Arabidopsis thaliana XI-A (Myosin-7)

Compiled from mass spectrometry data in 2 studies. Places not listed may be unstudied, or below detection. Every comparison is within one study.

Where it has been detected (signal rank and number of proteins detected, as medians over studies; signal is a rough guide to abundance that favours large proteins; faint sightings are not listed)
whole plant — no. 6100 of 10000 (1 study)

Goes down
whole seedlings of Arabidopsis thaliana Col-0 grown 3 days in the dark; 72 h white light vs 0 h (etiolated): 22× (n=3)
whole seedlings of Arabidopsis thaliana Col-0 grown 3 days in the dark; 96 h white light vs 0 h (etiolated): 19× (n=3)